Title: TLX1, T-cell leukemia homeobox protein 1, Homo sapiens

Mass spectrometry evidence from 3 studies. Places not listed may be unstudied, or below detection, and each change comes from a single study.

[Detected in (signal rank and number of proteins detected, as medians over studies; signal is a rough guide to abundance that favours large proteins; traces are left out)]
1321N1 cells	no. 6400 of 11000 (1 study)
HEK293 cells	no. 7200 of 11000 (1 study)
MDA-MB-468 cells	no. 7300 of 11000 (1 study)

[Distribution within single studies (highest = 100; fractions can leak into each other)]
HCC2157 cells 100, HCC1599 cells 83, HCC1937 cells 28, MDA-MB-453 cells 19, down to MDA-MB-468 cells 14

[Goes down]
1 nM R1881 for 28 h vs DMSO, in human VCaP prostate cancer cells after 2 days in hormone-deprived medium: 1.6-fold (n=3)